Usherin (USH2A) in Homo sapiens [O75445]

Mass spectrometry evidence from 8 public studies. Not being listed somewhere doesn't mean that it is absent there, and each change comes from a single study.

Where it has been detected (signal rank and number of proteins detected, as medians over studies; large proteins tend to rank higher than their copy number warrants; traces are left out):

- thyroid  #200 of 1900 (1 study)
- MO3.13 cells  #1200 of 2000 (1 study)
- SW620 cells  #3500 of 6800 (1 study)
- KM12SM cells  #4100 of 6700 (1 study)
- A2780 cells  #4500 of 7300 (1 study)
- D283 Med cells  #6300 of 9600 (1 study)

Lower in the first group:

- iPSC 201B7 vs parental dermal fibroblasts [human induced pluripotent stem cells 201B7 vs human dermal fibroblasts HDF1388 in culture]: 120× (n=3)

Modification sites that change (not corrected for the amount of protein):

- S1497 phosphorylation (O75445): vvDD-IL2 vaccinia virus infection vs mock [human PANC-1 pancreatic carcinoma cells]: 1.8× higher (n=4)
- T5111 phosphorylation (O75445): Prostetin (250 nM, 1 h) vs DMSO, both stimulated with bFGF [human D425 medulloblastoma cells]: 1.5× lower (n=3)